== THAPSDRAFT_bd672 (Limiting CO2-inducible protein B/C beta carbonyic anhydrase domain-containing protein), Thalassiosira pseudonana [B8LE19] ==

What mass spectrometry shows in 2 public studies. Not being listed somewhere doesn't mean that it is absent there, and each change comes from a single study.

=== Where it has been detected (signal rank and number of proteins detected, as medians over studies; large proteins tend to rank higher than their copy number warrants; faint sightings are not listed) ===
cultured cells  no. 470 of 5300 (2 studies, 420 to 530)

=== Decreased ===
Thalassiosira pseudonana CCMP1335 cell cultures grown in pH-stat | high pCO2 low pH vs low pCO2 low pH | 2.5-fold (n=4)
Thalassiosira pseudonana CCMP1335 cell cultures grown in pH-stat | high pCO2 low pH vs low pCO2 high pH | 2.3-fold (n=4)